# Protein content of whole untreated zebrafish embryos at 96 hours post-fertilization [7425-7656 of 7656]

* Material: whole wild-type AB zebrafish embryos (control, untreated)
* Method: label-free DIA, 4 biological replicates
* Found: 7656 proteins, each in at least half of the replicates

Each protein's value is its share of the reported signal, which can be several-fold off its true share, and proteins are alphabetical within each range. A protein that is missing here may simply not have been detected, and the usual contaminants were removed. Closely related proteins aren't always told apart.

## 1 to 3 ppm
aadac (Arylacetamide deacetylase) [E7F2W1]; ankrd1 (Ankyrin repeat domain-containing protein 1) [A7E2I8]; ankrd54 (Ankyrin repeat domain-containing protein 54) [Q6DGX3]; arhgap27l (Rho GTPase-activating protein 27 isoform X1) [E7F1R9]; atf2 (Activating transcription factor 2) [F1QIZ9]; atg13 (Autophagy-related protein 13) [Q7SYE0]; atg4b (Cysteine protease ATG4B) [Q6DG88]; atrnl1b (Attractin-like 1b) [E7F6C7]; b3galtla (Beta-1,3-glucosyltransferase) [A0A068F9P7]; brsk2b (Serine/threonine-protein kinase BRSK2 isoform X1) [A0A8M3B1F0]; c16orf53 (PAXIP1-associated glutamate-rich protein 1) [E7F1D2]; camk1d (Calcium/calmodulin-dependent protein kinase 1Db) [B5MF72]; camkv (CaM kinase-like vesicle-associated protein) [Q7SY49]; cb342 (Hepatocellular carcinoma-related putative tumor suppressor LPTS) [Q5QGN4].
cb65 (Lymphoid-specific helicase) [Q3BDS6]; cd9 (Tetraspanin) [E9QBC5]; cdca7b (Cell division cycle-associated 7-like protein) [E7FGN3]; cel.2 (Carboxylic ester hydrolase) [A0A8M9PQY7]; chico (Chico) [Q9PTS6]; chunp6902 (Splicing factor 3B subunit 4) [Q6NWB3]; cnot11 (CCR4-NOT transcription complex subunit 11) [A4QP78]; custos (Protein CUSTOS) [A9C3N6]; cxxc5a (CXXC finger protein 5a) [A0A8M3AX14]; cyp2j25 (Cyp2j25 protein) [Q803J0]; d2hgdh (D-2-hydroxyglutarate dehydrogenase, mitochondrial) [A1L258]; ddhd2 (Phospholipase DDHD2 isoform X1) [A0A8M9QCF2]; dhx40 (RNA helicase) [A0A8M9PIH1]; dock5 (Dedicator of cytokinesis 5) [A8E1V7].
dock9b (Dedicator of cytokinesis protein 9 isoform X1) [A0A8M9QFT9]; eef1akmt2 (EEF1A lysine methyltransferase 2) [Q5D013]; ep300b (histone acetyltransferase) [A0A8M3AQU5]; epha4a (Ephrin type-A receptor 4a) [O13148]; ercc6l (DNA excision repair protein ERCC-6-like) [A2BGR3]; esrrga (Estrogen-related receptor gamma isoform X1) [A0A8M9PE48]; fa55e11 (Eukaryotic translation initiation factor 4E-binding protein 2) [Q6NYL2]; fam171a1 (Protein FAM171A1 isoform X1) [A0A8M1PUG2]; fanci (Fanconi anemia group I protein isoform X1) [A0A8M9PUU2]; fb25b04 (Opioid growth factor receptor) [E7EYZ3]; fc83e06 (proline--tRNA ligase) [Q6P0C4]; gabarap (GABA(A) receptor-associated protein) [Q6PSS4]; golga7 (Golgin subfamily A member 7 isoform X1) [A0A8M9PTP1]; gpr107 (Protein GPR107 isoform X1) [A0A8M3ASE9].
gpsm1b (AGS3) [Q64HS5]; gstp2 (Glutathione S-transferase) [Q50LC6]; id:ibd5013 (Gas1a protein) [A9JRD9]; im:7159945 (WD repeat-containing protein 35) [B7ZD88]; isca2 (Iron-sulfur cluster assembly 2 homolog, mitochondrial) [A0A8M1P3Z0]; jagn1b (Protein jagunal homolog 1-B) [Q1L864]; kheper (Kheper) [Q9DEH7]; kif16ba (Kinesin-like protein KIF16B) [A0A8M3AVN1]; KYNU (Kynureninase) [A0A0R4IQY2]; lamtor2 (Ragulator complex protein LAMTOR2) [Q6DEG4]; LOC108183619 (Gastrula zinc finger protein XlCGF8.2DB-like) [A0A8M9Q664]; LOC108191536 (Protocadherin beta-3-like) [I6LD67]; LOC110437975 (Uncharacterized protein LOC110437975) [A0A8M9PJZ0]; LOC571819 (Similar to angiopoietin-like 6) [B3DJB7].
LOC795897 (Saxitoxin and tetrodotoxin-binding protein 2-like) [A0A8M1QLM0]; LOC798445 (Caspase 17, apoptosis-related cysteine peptidase) [A0A2R8S099]; ltbp1 (Latent-transforming growth factor beta-binding protein 1 isoform X1) [A0A8M6Z2F6]; mapk9 (Stress-activated protein kinase JNK) [E9QE29]; med28 (Mediator of RNA polymerase II transcription subunit 28) [Q5RKN3]; mfi2 (Serotransferrin) [A0A8M3B3G9]; mgat4c (Alpha-1,3-mannosyl-glycoprotein 4-beta-N-acetylglucosaminyltransferase C) [Q5U3T0]; mgrn1b (E3 ubiquitin-protein ligase) [B0R0J5]; mon1bb (Vacuolar fusion protein MON1 homolog) [E7EY38]; mpzl2 (Epithelial V-like antigen 1) [Q8JG36]; ncdn (Neurochondrin) [A0A0R4ILN3]; ndufaf5 (Arginine-hydroxylase NDUFAF5, mitochondrial) [A3KP37]; nhsl3 (NHS-like protein 3) [Q1LWM5]; nrm (Nurim) [Q1L911].
ntrk2a (Tyrosine-protein kinase receptor) [A0A8M3AVL1]; nucb2 (Nucleobindin 2a) [Q7ZUY4]; orc1l (Origin recognition complex subunit 1) [F1QLF9]; palmda (Palmdelphin isoform X1) [A0A8M9PNK9]; pard3ba (Partitioning defective 3 homolog B isoform X1) [A0A8M6YYR6]; pargl (poly(ADP-ribose) glycohydrolase) [A0A0R4ITH7]; parp10 (Poly [ADP-ribose] polymerase) [A0A8M9PNZ8]; pdgfrb (receptor protein-tyrosine kinase) [A0A8M9QKL5]; pi4kaa (1-phosphatidylinositol 4-kinase) [A0A8M3AWF4]; ptplb (Very-long-chain (3R)-3-hydroxyacyl-CoA dehydratase) [Q803P3]; ptpn21 (protein-tyrosine-phosphatase) [A0A286YBL8]; ptpn9a (Protein tyrosine phosphatase non-receptor type 9a) [E7F716]; rapsyn (43 kDa receptor-associated protein of the synapse) [Q8QGW4]; rcn1 (Reticulocalbin 1, EF-hand calcium-binding domain) [F1R369].
rnf123 (RING-type E3 ubiquitin transferase) [A0A8M3AXY4]; Rnf30 (Tripartite motif-containing protein 54) [Q7ZWH0]; rorab (Nuclear receptor ROR-alpha B) [F1QJF4]; sb:cb947 (Tetratricopeptide repeat domain 21B) [B0R0W1]; senp8 (SUMO peptidase family member, NEDD8-specific) [Q08CI6]; sgsm1b (Small G protein signaling modulator 1-like isoform X1) [A0A8M1RF66]; si:ch1073-325m22.2 (Cytochrome b-c1 complex subunit 10) [A0A8M1NX84]; si:ch211-254e15.1 (Alpha-catulin) [Q1LU92]; si:ch211-79l17.5 (E3 ubiquitin-protein ligase) [Q3KRP0]; si:dkey-121j17.1 (5'-nucleotidase domain-containing protein 1) [A7MBY0]; si:dkey-148b12.1 (Probable global transcription activator SNF2L1) [A5WUY4]; si:dkey-202b22.4 (RAD50-interacting protein 1) [Q05AM7]; si:dkey-204f11.61 (Mitochondrial import inner membrane translocase subunit Tim29) [Q5PNM7]; si:dkey-229b18.3 (Uncharacterized protein si:dkey-229b18.3) [A0A8N7UUS4].
si:dkey-259n11.1 (Attractin) [B8JI13]; si:dkey-51e6.1 (14 kDa phosphohistidine phosphatase) [A4FUK2]; si:dkey-75a21.2 (Uncharacterized protein isoform X1) [A0A8M2BJT6]; si:dkeyp-123h10.2 (G protein-regulated inducer of neurite outgrowth 3) [A0A8M9QGD4]; Sin (DNA-directed RNA polymerase III subunit RPC5 isoform X1) [F1R866]; sipa1l3 (Signal-induced proliferation-associated 1-like 3) [A0A8M2BKX6]; Slc16a6a (Solute carrier family 16 member 6a) [H6WYF6]; slc38a7 (Sodium-coupled neutral amino acid transporter 7) [Q6DEL1]; slc4a8 (Anion exchange protein) [E7FGE7]; smarca2 (Probable global transcription activator SNF2L2 isoform X1) [A0A8M3ASL9]; svopl (Putative transporter SVOPL) [Q1LVS8]; syt5 (Synaptotagmin V) [A7MCG9]; tbrg1 (Transforming growth factor beta regulator 1) [A0A8M1NHI5]; TERT (Telomerase reverse transcriptase) [A2THE9].
tgfb2 (Transforming growth factor beta) [Q7SZV4]; thbs2b (Thrombospondin 2b) [A0A8M3B7K3]; tmem192 (Transmembrane protein 192) [Q6NYE7]; tox4b (TOX high mobility group box family member 4) [A9JRY1]; trnt1 (CCA tRNA nucleotidyltransferase 1, mitochondrial) [F6NXI9]; tsg101b (Tumor susceptibility 101b) [E7F4Y8]; tspan18b (Tetraspanin-18B) [A0A8M2B5N2]; uprt (Uracil phosphoribosyltransferase homolog) [Q6NYU7]; usp11 (Ubiquitin carboxyl-terminal hydrolase) [F1QPF4]; usp25 (Ubiquitin carboxyl-terminal hydrolase 25 isoform X1) [A0A8M3B6G9]; usp40 (Ubiquitin carboxyl-terminal hydrolase 40) [F1Q7D2]; wdr55 (WD repeat-containing protein 55) [Q6DRF9]; wu:fc46c10 (Pygopus homolog 2) [Q1L8T6]; wu:fj14c12 (Fasciculation and Elongation protein zeta 1 (Zygin I)) [Q6PBT3].
wu:fj83e02 (Myotubularin-related protein 11) [E7F7E6]; zeb2b (Zinc finger E-box-binding homeobox 2) [B0LVF0]; zgc:101638 (24-dehydrocholesterol reductase) [Q5PRC9]; zgc:101687 (Angiopoietin-like 7) [Q5XJQ0]; zgc:101800 (Uncharacterized protein C18orf8 homolog isoform X1) [A0A8M6Z4P8]; zgc:103673 (Cadherin 6) [Q5WN09]; zgc:113403 (Tumor protein p53-inducible protein 11) [Q5CZU4]; zgc:123165 (Protein-L-isoaspartate O-methyltransferase domain-containing protein 1) [Q32PW8]; zgc:153026 (Multiple inositol polyphosphate phosphatase 1) [Q08CJ4]; zgc:153838 (Endoplasmic reticulum lectin) [Q08C06]; zgc:154027 (Calsequestrin) [F6P0J3]; zgc:158242 (F-box-like/WD repeat-containing protein TBL1X) [A2RUX0]; zgc:158385 (N-acetylgalactosamine-6-sulfatase) [F8W261]; zgc:158689 (Brain-specific angiogenesis inhibitor 1-associated protein 2) [A0A8M6Z1V1].
zgc:162590 (Ribosome-binding factor A) [F1QXS7]; zgc:163044 (DnaJ homolog subfamily B member 12) [A4IGG9]; zgc:171446 (Uncharacterized protein LOC100136837) [A8WFS6]; zgc:172166 (Coiled-coil-helix-coiled-coil-helix domain-containing 7) [F1QKA5]; zgc:194598 (Tetratricopeptide repeat protein 13 precursor) [B3DIY5]; zgc:55746 (diphosphoinositol-polyphosphate diphosphatase) [Q7ZUM4]; zgc:56091 (DnaJ (Hsp40) homolog, subfamily C, member 17) [Q7ZUU4]; zgc:66414 (DCN1-like protein) [Q6PFJ2]; zgc:73061 (RAB42, member RAS oncogene family a) [Q6P977]; zgc:73176 (Bis(5'-adenosyl)-triphosphatase) [Q6PBZ7]; zgc:77397 (FAST kinase domain-containing protein 1, mitochondrial) [E7F8W7]; zgc:77616 (NF-kappa-B inhibitor alpha) [Q7ZW68]; zgc:77759 (Tetraspanin) [Q6P031]; zgc:86609 (ER membrane protein complex subunit 3) [B0V1B5].
zgc:92245 (Ferritin) [Q66HX7]; zgc:92663 (Alpha- and gamma-adaptin-binding protein p34) [Q6DH35]; znf652 (Zinc finger protein 652) [A0A8N7TAQ3]; ZPCR1 (Protocadherin 10a) [Q6NYV7]; zplxdc2 (Plexin domain containing 2) [C0SQ73].

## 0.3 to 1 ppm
arvcfb (Catenin (cadherin-associated protein), delta 2a) [A0A286Y804]; atp11a (Phospholipid-transporting ATPase) [A0A8M2BIA1]; chpt1 (Cholinephosphotransferase 1) [Q7ZW02]; clic5a (Chloride intracellular channel protein) [Q5U3P5]; dpp6a (Dipeptidyl aminopeptidase-like protein 6 isoform X1) [A0A8M3AP34]; drgolgin97 (Golgin subfamily A member 1) [A1IH01]; dZ104F18.2 (Band 4.1-like protein 5) [Q6NYK4]; esyt1a (Extended synaptotagmin-1 isoform X1) [A0A8N7T801]; f3 (Tissue factor) [C7S6G4]; fam63b (Ubiquitin carboxyl-terminal hydrolase) [F1RBY0]; fb12e11 (Membrane-spanning 4-domains, subfamily A, member 4-like) [E7FD05]; fb34f12 (Telomerase Cajal body protein 1) [A0A8M1P3C1]; fhip1b (FHF complex subunit HOOK-interacting protein 1B) [B0V207]; fto (Alpha-ketoglutarate-dependent dioxygenase FTO) [A0A8M9PKY4]; GRK1B (G protein-coupled receptor kinase) [Q49HN0]; hace1 (E3 ubiquitin-protein ligase HACE1) [F8W2M1]; im:6894264 (Centrin-3) [Q504B2]; iqsec3b (IQ motif and SEC7 domain-containing protein 3 isoform X1) [A0A8N7UUK6]; kctd6 (BTB/POZ domain-containing protein KCTD6) [Q6DG99]; kif13bb (Kinesin-like protein KIF13B isoform X1) [A0A8M3ASA9]; kri1 (Protein KRI1 homolog) [Q6DRJ4]; LOC100334245 (E3 ubiquitin-protein ligase pellino homolog 2-like) [A0A8M1RRR9]; LOC103910115 (Integrase catalytic domain-containing protein) [A0A8M3B0H8]; LOC110437731 (Beta-microseminoprotein-like) [A0A8M1RIT7]; LOC110440005 (Uncharacterized protein LOC110440005) [A0A8M9PR80]; med22 (Mediator of RNA polymerase II transcription subunit 22) [A5WUL3]; metap2l (Methionine aminopeptidase 2) [A5WVX8]; micall1a (MICAL-like 1a) [E7FA45]; mier1 (Mesoderm induction early response 1 homolog a (Xenopus laevis)) [Q7ZV74]; mmachc (Cyanocobalamin reductase / alkylcobalamin dealkylase) [Q5RFU5].
mt-cyb (Cytochrome b) [Q9MIX8]; mtss1 (Metastasis suppressor 1 isoform X1) [A0A8M3B3P5]; mylka (Myosin light chain kinase, smooth muscle) [A0A8M3BC88]; ncalda (Neurocalcin-delta A) [A9JTH1]; plcb1 (Phosphoinositide phospholipase C) [A0A8M9PPU5]; plcb4 (1-phosphatidylinositol 4,5-bisphosphate phosphodiesterase) [A0A8M9PW40]; prodha (Proline dehydrogenase) [E7FFM5]; rybpa (RING1 and YY1-binding protein A) [Q7SYB3]; si:ch1073-284b18.2 (Protein lin-28 homolog A-like isoform X1) [A0A0R4IRA3]; si:ch1073-406l10.2 (Retinoic acid receptor responder protein 2) [F1QJT5]; si:ch211-127i16.2 (Amine oxidase) [A0A8M9Q381]; si:ch211-132g1.7 (Prostaglandin F2 receptor negative regulator) [F1QAI9]; si:ch211-145n14.1 (Gamma-aminobutyric acid receptor subunit gamma-2 isoform X1) [F1RDP2]; si:ch211-207o17.7 (Complement factor H like 1 precursor) [Q32PU8]; si:ch211-8a9.3 (PiggyBac transposable element-derived 5) [Q6ZM83]; si:ch73-347e22.8 (Si:ch73-347e22.8) [A0A0R4ICP4]; si:ch73-95l15.5 (Early endosome antigen 1) [E7F6F8]; si:rp71-1m12.2 (Ganglioside-induced differentiation-associated protein 1) [Q78AN2]; ska1 (SKA complex subunit 1) [Q6DHG8]; slc25a1a (Tricarboxylate transport protein A, mitochondrial) [Q6PGY3]; slc36a1 (Proton-coupled amino acid transporter 1) [A0A8N7USY1]; slc38a10 (Sodium-coupled neutral amino acid transporter 10 isoform X1) [E7F671]; slc38a2 (Sodium-coupled neutral amino acid symporter 2) [Q5SPB1]; smtnl1 (Smoothelin-like 1 isoform X1) [A0A8M2B435]; tada3 (Transcriptional adapter 3) [Q7SY21]; tfdp1l (Transcription factor) [Q803N1]; tmem129 (E3 ubiquitin-protein ligase TM129) [Q6PD82]; usp16 (Ubiquitin carboxyl-terminal hydrolase 16) [A8HAL1]; wu:fa03b04 (Gamma-tubulin complex component) [F1QBQ4]; wu:fc17b08 (Uncharacterized protein wu:fc17b08 isoform X1) [A0A8N7UUM9].
wu:fc31a09 (GDT1 family protein) [Q8JJ62]; wu:fc37e10 (3 beta-hydroxysteroid dehydrogenase type 7 isoform X1) [F1QEV3]; wu:fi16c02 (Ankyrin repeat domain 12) [B8JLP7]; zgc:109965 (BOS complex subunit NCLN) [A0A8M3AWP8]; zgc:110389 (Vitamin D-binding protein) [A0A0R4ITN2]; zgc:113338 (Stonin-2) [Q4V9G6]; zgc:172076 (creatine kinase) [A8WFZ6]; zgc:66182 (Zinc finger protein 131) [A0A2R8QJR9]; zgc:92086 (18S rRNA aminocarboxypropyltransferase) [Q6DHT1]; zgc:92205 (Cytochrome P450 1A) [Q5U396].

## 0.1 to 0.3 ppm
nrde2 (NRDE-2, necessary for RNA interference, domain-containing) [E7F365]; stm (Protein starmaker) [A2VD23].

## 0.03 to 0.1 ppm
adam23a (ADAM metallopeptidase domain 23a) [F8W3T1].